citD (Citrate lyase acyl carrier protein), Enterococcus faecalis

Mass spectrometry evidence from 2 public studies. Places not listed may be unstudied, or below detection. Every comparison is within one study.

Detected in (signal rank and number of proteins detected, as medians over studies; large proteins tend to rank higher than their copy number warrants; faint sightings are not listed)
  biofilm (Proteus mirabilis with Enterococcus faecalis)  rank 390 of 5000 (1 study)

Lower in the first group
  4 h vs 1 h after dilution into fresh BHI [Enterococcus faecalis OG1RF cultures in BHI broth]: 1.6x (n=3)
  6 h vs 1 h after dilution into fresh BHI [Enterococcus faecalis OG1RF cultures in BHI broth]: 1.7x (n=3)